LOC100797867, Amidohydrolase-related domain-containing protein, Glycine max

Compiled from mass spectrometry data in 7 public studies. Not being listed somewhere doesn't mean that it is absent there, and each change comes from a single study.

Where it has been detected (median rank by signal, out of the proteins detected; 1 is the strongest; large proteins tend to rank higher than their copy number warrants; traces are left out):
* tofu — rank 240 of 1300 (1 study)
* alternative protein food — rank 530 of 4300 (1 study)
* seed — rank 550 of 3500 (1 study)
* miso (microbial community with Glycine max) — rank 360 of 1200 (1 study)
* tempeh (microbial community with Glycine max) — rank 350 of 1100 (1 study)
* root — rank 870 of 5500 (1 study)
* radicle — rank 670 of 3100 (1 study)
* leaf — rank 1300 of 4500 (2 studies, 1000 to 1600)